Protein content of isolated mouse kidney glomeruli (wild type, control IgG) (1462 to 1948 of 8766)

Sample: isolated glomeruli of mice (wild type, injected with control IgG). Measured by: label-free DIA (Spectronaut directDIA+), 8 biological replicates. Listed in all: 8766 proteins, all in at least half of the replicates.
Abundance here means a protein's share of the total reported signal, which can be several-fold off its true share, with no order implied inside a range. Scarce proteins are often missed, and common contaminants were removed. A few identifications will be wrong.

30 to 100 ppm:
• Aatk [Q80YE4]
• Abcb11 [Q9QY30]
• Abcb1b [P06795]
• Abce1 [P61222]
• Abcf1 [Q6P542]
• Abcg2 [Q7TMS5]
• Abhd16a [Q9Z1Q2]
• Abi3 [Q8BYZ1]
• Acap2 [Q6ZQK5]
• Acat2 [Q8CAY6]
• Acot7 [Q91V12]
• Acox3 [Q9EPL9]
• Acsf2 [Q8VCW8]
• Acss1 [Q99NB1]
• Actg1 [P63260]
• Actr10 [Q9QZB7]
• Ada [P03958]
• Adap1 [E9PY16]
• Add3 [Q9QYB5]
• Adgrf5 [G5E8Q8]
• Adh1 [P00329]
• Adprh [P54923]
• Afap1 [Q80YS6]
• Afdn [Q9QZQ1]
• Afg3l2 [Q8JZQ2]
• Agk [Q9ESW4]
• Agps [Q8C0I1]
• Ahcyl1 [Q80SW1]
• Aimp2 [Q8R010]
• Aip [O08915]
• Ak4 [Q9WUR9]
• Akap12 [Q9WTQ5]
• Akr1b10 [G5E895]
• Akr1b8 [P45377]
• Ankfy1 [Q810B6]
• Ap1s2 [Q9DB50]
• Ap3d1 [O54774]
• Apbb2 [Q9DBR4]
• Apip [Q9WVQ5]
• Apoh [Q01339]
• Apool [Q78IK4]
• Arglu1 [Q3UL36]
• Arhgef1 [Q61210]
• Arhgef15 [Q5FWH6]
• Arhgef16 [Q3U5C8]
• Arhgef2 [Q60875]
• Arhgef7 [Q9ES28]
• Arl6ip5 [Q8R5J9]
• Asl [Q91YI0]
• Atad3a [Q925I1]
• Atl1 [Q8BH66]
• Atp11a [P98197]
• Atp1b2 [P14231]
• Atp5me [Q06185]
• Atp6v0a1 [Q9Z1G4]
• Atp6v1b2 [P62814]
• Baz1b [Q9Z277]
• Bckdha [P50136]
• Bdh1 [Q80XN0]
• Bsg [P18572]
• Btf3l4 [Q9CQH7]
• C1qb [P14106]
• C1qbp [O35658]
• Cab39 [Q06138]
• Cacna2d1 [O08532]
• Cadm4 [Q8R464]
• Calb1 [P12658]
• Calcrl [Q9R1W5]
• Camk1 [Q91YS8]
• Capg [P24452]
• Caprin1 [Q60865]
• Cast [P51125]
• Cbr3 [Q8K354]
• Cbx3 [P23198]
• Cbx5 [Q61686]
• Ccar1 [Q8CH18]
• Ccar2 [Q8VDP4]
• Ccn2 [P29268]
• Cct2 [P80314]
• Cd5l [Q9QWK4]
• Cdc42ep1 [Q91W92]
• Cdc5l [Q6A068]
• Cemip2 [Q5FWI3]
• Cenpv [Q9CXS4]
• Cggbp1 [Q8BHG9]
• Cgnl1 [Q6AW69]
• Chd4 [Q6PDQ2]
• Chdh [Q8BJ64]
• Chmp1b2 [Q9CQD4]
• Chmp3 [Q9CQ10]
• Cisd1 [Q91WS0]
• Clip1 [Q922J3]
• Cmas [Q99KK2]
• Cog6 [Q8R3I3]
• Col1a2 [Q01149]
• Colgalt1 [Q8K297]
• Cope [O89079]
• Cops2 [P61202]
• Cops4 [O88544]
• Cops5 [O35864]
• Copz1 [P61924]
• Coro7 [Q9D2V7]
• Cpne2 [P59108]
• Cpped1 [Q8BFS6]
• Cpq [Q9WVJ3]
• Cpsf6 [Q6NVF9]
• Cpt2 [P52825]
• Cryz [P47199]
• Csde1 [Q91W50]
• Ctbp1 [O88712]
• Ctsb [P10605]
• Cul5 [Q9D5V5]
• Cxadr [P97792]
• Cyp2s1 [Q9DBX6]
• Czib [Q8BHG2]
• Ddx19a [Q61655]
• Denr [Q9CQJ6]
• Dhrs1 [Q99L04]
• Dhrs7 [Q9CXR1]
• Dipk1a [Q9D6I7]
• Dlc1 [Q9R0Z9]
• Dock6 [Q8VDR9]
• Drg2 [Q9QXB9]
• Dtnb [O70585]
• Dync1i2 [O88487]
• Dynlt3 [P56387]
• Edc4 [Q3UJB9]
• Efhd1 [Q9D4J1]
• Efl1 [Q8C0D5]
• Eif3d [O70194]
• Eif3h [Q91WK2]
• Eif3i [Q9QZD9]
• Eif3j1 [Q3UGC7]
• Eif3m [Q99JX4]
• Eif4e [P63073]
• Eif4g1 [Q6NZJ6]
• Eif4g2 [Q62448]
• Eif5 [P59325]
• Emc2 [Q9CRD2]
• Emcn [Q9R0H2]
• Enpp4 [Q8BTJ4]
• Eogt [Q8BYW9]
• Ep300 [B2RWS6]
• Ephx2 [P34914]
• Epn3 [Q91W69]
• Eprs1 [Q8CGC7]
• Eps15 [P42567]
• Erbin [Q80TH2]
• Erc1 [Q99MI1]
• Erlin2 [Q8BFZ9]
• Eva1b [Q8K2Y3]
• Exoc2 [Q9D4H1]
• Exoc3 [Q6KAR6]
• F11r [O88792]
• Fabp3 [P11404]
• Fabp5 [Q05816]
• Fam98b [Q80VD1]
• Farsa [Q8C0C7]
• Fbp1 [Q9QXD6]
• Fcho2 [Q3UQN2]
• Fdx1 [P46656]
• Fermt3 [Q8K1B8]
• Fga [E9PV24]
• Fgd5 [Q80UZ0]
• Fkbp9 [Q9Z247]
• Frg1 [P97376]
• Fryl [F8VQ05]
• Fubp3 [A2AJ72]
• Gart [Q64737]
• Gatm [Q9D964]
• Gbp9 [Q8BTS3]
• Gcn1 [E9PVA8]
• Git1 [Q68FF6]
• Glb1 [P23780]
• Gmps [Q3THK7]
• Gnai1 [B2RSH2]
• Gnpda1 [O88958]
• Gns [Q8BFR4]
• Gpm6a [P35802]
• Grn [P28798]
• Gsdmd [Q9D8T2]
• Gsk3b [Q9WV60]
• Gtpbp4 [Q99ME9]
• Gusb [P12265]
• Gyg1 [Q9R062]
• H2ac20/Hist2h2aa1 [Q64523]
• H6pd [Q8CFX1]
• Hagh [Q99KB8]
• Has1 [Q61647]
• Hdgfl2 [Q3UMU9]
• Hdhd3 [Q9CYW4]
• Hexb [P20060]
• Hgs [Q99LI8]
• Hibch [Q8QZS1]
• Hm13 [Q9D8V0]
• Hmox2 [O70252]
• Hnrnph3 [D3Z3N4]
• Hnrnpll [Q921F4]
• Hook3 [Q8BUK6]
• Hopx [Q8R1H0]
• Hpx [Q91X72]
• Hras [Q61411]
• Hsd17b12 [O70503]
• Hsd17b8 [P50171]
• Hsph1 [Q61699]
• Htra1 [Q9R118]
• Htt [P42859]
• Iars1 [Q8BU30]
• Ifi204 [P0DOV2]
• Ifi35 [Q9D8C4]
• Igfbp5 [Q07079]
• Igkc [P01837]
• Inpp1 [P49442]
• Inpp5b [Q8K337]
• Itga2 [Q62469]
• Itga9 [B8JK39]
• Itsn1 [Q9Z0R4]
• Kdr [P35918]
• Ktn1 [Q61595]
• Kyat3 [Q71RI9]
• Lactb2 [Q99KR3]
• Lars1 [Q8BMJ2]
• Lcp1 [Q61233]
• Lgals1 [P16045]
• Lifr [P42703]
• Llgl2 [Q3TJ91]
• Lrba [Q9ESE1]
• Lrch1 [P62046]
• Lrpap1 [P55302]
• Lrpprc [Q6PB66]
• Lrrc47 [Q505F5]
• Lrrc8c [Q8R502]
• Luzp1 [Q8R4U7]
• Lyz2 [P08905]
• Magoh [P61327]
• Magt1 [Q9CQY5]
• Manf [Q9CXI5]
• Map3k20 [Q9ESL4]
• Mapre2 [Q8R001]
• Mat2a [Q3THS6]
• Mat2b [Q99LB6]
• Mccc2 [Q3ULD5]
• Mcu [Q3UMR5]
• Mfap4 [Q9D1H9]
• Mink1 [Q9JM52]
• Mlec [Q6ZQI3]
• Mmut [P16332]
• Mob4 [Q6PEB6]
• Mogs [Q80UM7]
• Mpdu1 [Q9R0Q9]
• Mroh1 [E0CZ22]
• Msi2 [Q920Q6]
• Mthfd1l [Q3V3R1]
• Mtmr2 [Q9Z2D1]
• Mtnd1 [P03888]
• Mtx1 [P47802]
• Mup1 [P11588]
• Mybbp1a [Q7TPV4]
• Myef2 [Q8C854]
• Myh6 [Q02566]
• Myzap [Q3UIJ9]
• Naa15 [Q80UM3]
• Naa30 [Q8CES0]
• Nagk [Q9QZ08]
• Napg [Q9CWZ7]
• Nceh1 [Q8BLF1]
• Ncf4 [P97369]
• Nck1 [Q99M51]
• Ndufa11 [Q9D8B4]
• Ndufb9 [Q9CQJ8]
• Ndufs6 [P52503]
• Ndufv2 [Q9D6J6]
• Necap2 [Q9D1J1]
• Nedd4l [Q8CFI0]
• Nek7 [Q9ES74]
• Nfs1 [Q9Z1J3]
• Nif3l1 [Q9EQ80]
• Nipsnap3b [Q9CQE1]
• Npepl1 [Q6NSR8]
• Npepps [Q11011]
• Nploc4 [P60670]
• Nrdc [Q8BHG1]
• Nrm [Q8VC65]
• Nt5c [Q9JM14]
• Nxf1 [Q99JX7]
• Ociad1 [Q9CRD0]
• Ola1 [Q9CZ30]
• Osbp [Q3B7Z2]
• Osbpl9 [A2A8Z1]
• Oxsr1 [Q6P9R2]
• P01631 – Ig kappa chain V-II region 26-10
• P10404 – MLV-related proviral Env polyprotein
• P2rx1 [P51576]
• Paics [Q9DCL9]
• Pak1 [O88643]
• Palm [Q9Z0P4]
• Papss1 [Q60967]
• Pard6g [Q9JK84]
• Parp4 [E9PYK3]
• Parvb [Q9ES46]
• Pcbp1 [P60335]
• Pcdh1 [Q8CFX3]
• Pcna [P17918]
• Pcnt [P48725]
• Pcyox1 [Q9CQF9]
• Pdap1 [Q3UHX2]
• Pdcd6 [P12815]
• Pde2a [Q922S4]
• Pdia5 [Q921X9]
• Pgm1 [Q9D0F9]
• Phactr1 [Q2M3X8]
• Phf5a [P83870]
• Pip4k2b [Q80XI4]
• Pip4k2c [Q91XU3]
• Pla2g4a [P47713]
• Plaa [P27612]
• Plat [P11214]
• Plbd2 [Q3TCN2]
• Plcb1 [Q9Z1B3]
• Plcg1 [Q62077]
• Plcl1 [Q3USB7]
• Plekho1 [Q9JIY0]
• Plxnb1 [Q8CJH3]
• Pml [Q60953]
• Pmm2 [Q9Z2M7]
• Pnkp [Q9JLV6]
• Pnn [O35691]
• Polr2a [P08775]
• Polr2b [Q8CFI7]
• Pon3 [Q62087]
• Ppa2 [Q91VM9]
• Ppfibp1 [Q8C8U0]
• Ppih [Q9D868]
• Ppil1 [Q9D0W5]
• Ppm1f [Q8CGA0]
• Ppp1r12c [Q3UMT1]
• Ppp1r2 [Q9DCL8]
• Ppp1r9b [Q6R891]
• Ppp2r2a [Q6P1F6]
• Ppp3r1 [Q63810]
• Ppp6c [Q9CQR6]
• Praf2 [Q9JIG8]
• Prdx4 [O08807]
• Preb [Q9WUQ2]
• Prep [Q9QUR6]
• Prkag1 [O54950]
• Prkd3 [Q8K1Y2]
• Prkg1 [P0C605]
• Prmt1 [Q9JIF0]
• Prpf31 [Q8CCF0]
• Prpf40a [Q9R1C7]
• Prpf6 [Q91YR7]
• Prps1 [Q9D7G0]
• Psmd1 [Q3TXS7]
• Psmd12 [Q9D8W5]
• Psmd6 [Q99JI4]
• Psmd7 [P26516]
• Psmd8 [Q9CX56]
• Ptbp3 [Q8BHD7]
• Ptgr2 [Q8VDQ1]
• Ptpn9 [O35239]
• Ptpra [P18052]
• Pzp [Q61838]
• Q80X32 – UPF0461 protein C5orf24 homolog
• Rab12 [P35283]
• Rab3b [Q9CZT8]
• Rab6a [P35279]
• Rae1 [Q8C570]
• Ranbp2 [Q9ERU9]
• Rangap1 [P46061]
• Raph1 [F2Z3U3]
• Rasl11a [Q6IMB1]
• Rbm8a [Q9CWZ3]
• Rbpms [Q9WVB0]
• Rcsd1 [Q3UZA1]
• Rdh14 [Q9ERI6]
• Rida [P52760]
• Rigi [Q6Q899]
• Rnpep [Q8VCT3]
• Rnps1 [Q99M28]
• Rock1 [P70335]
• Rp2 [Q9EPK2]
• Rpl29 [P47915]
• Rpl32 [P62911]
• Rps23 [P62267]
• Rps27 [Q6ZWU9]
• Rps5 [P97461]
• Rps6ka3 [P18654]
• Rragb [Q6NTA4]
• RtcA [Q9D7H3]
• Safb [D3YXK2]
• Sbspon [Q3UPR9]
• Scrn2 [Q8VCA8]
• Sec22b [O08547]
• Sec23b [Q9D662]
• Sf1 [Q64213]
• Sf3a3 [Q9D554]
• Sf3b6 [P59708]
• Sfxn1 [Q99JR1]
• Sh3gl1 [Q62419]
• Sh3glb1 [Q9JK48]
• Sirpa [P97797]
• Slc25a20 [Q9Z2Z6]
• Slc29a1 [Q9JIM1]
• Slc3a2 [P10852]
• Slc9a1 [Q61165]
• Slmap [Q3URD3]
• Smarca1 [Q6PGB8]
• Smarca4 [Q3TKT4]
• Snrnp70 [Q62376]
• Snrpd3 [P62320]
• Sntb1 [Q99L88]
• Snw1 [Q9CSN1]
• Spag9 [Q58A65]
• Spcs3 [Q6ZWQ7]
• Specc1l [Q2KN98]
• Srp54 [P14576]
• Srsf6 [Q3TWW8]
• Stag1 [Q9D3E6]
• Stk24 [Q99KH8]
• Strn3 [Q9ERG2]
• Strn4 [P58404]
• Stt3a [P46978]
• Stx2 [Q00262]
• Stx4 [P70452]
• Stx7 [O70439]
• Sugt1 [Q9CX34]
• Suox [Q8R086]
• Supt16h [Q920B9]
• Tanc1 [Q0VGY8]
• Tap1 [P21958]
• Tap2 [P36371]
• Tars1 [Q9D0R2]
• Tcea1 [P10711]
• Tcerg1 [Q8CGF7]
• Tes [P47226]
• Tf [Q921I1]
• Tfam [P40630]
• Thop1 [Q8C1A5]
• Thrap3 [Q569Z6]
• Tia1 [P52912]
• Timm44 [O35857]
• Tln2 [Q71LX4]
• Tmed5 [Q9CXE7]
• Tmem109 [Q3UBX0]
• Tmem160 [Q9D938]
• Tmem65 [Q4VAE3]
• Tmx1 [Q8VBT0]
• Tnpo1 [Q8BFY9]
• Tomm20 [Q9DCC8]
• Tpr [F6ZDS4]
• Trim3 [Q9R1R2]
• Triobp [Q99KW3]
• Trip6 [Q9Z1Y4]
• Trnt1 [Q8K1J6]
• Trrap [Q80YV3]
• Tsg101 [Q61187]
• Tspan15 [F7BWT7]
• Tspan8 [Q8R3G9]
• Ttll12 [Q3UDE2]
• Txnrd1 [Q9JMH6]
• Uba3 [Q8C878]
• Ube2a [Q9Z255]
• Ube2d2 [P62838]
• Ube2z [Q3UE37]
• Ube3a [O08759]
• Ubqln2 [Q9QZM0]
• Ubxn1 [Q922Y1]
• Ufc1 [Q9CR09]
• Ufl1 [Q8CCJ3]
• Usp14 [Q9JMA1]
• Usp7 [Q6A4J8]
• Vil1 [Q62468]
• Vma21 [Q78T54]
• Vps13c [Q8BX70]
• Vps26b [Q8C0E2]
• Vps29 [Q9QZ88]
• Vps33b [P59016]
• Vps36 [Q91XD6]
• Vwa8 [Q8CC88]
• Wls [Q6DID7]
• Xdh [Q00519]
• Yars1 [Q91WQ3]
• Ykt6 [Q9CQW1]
• Zc2hc1a [Q8BJH1]
• Zdbf2 [Q5SS00]
• Znf512 [Q69Z99]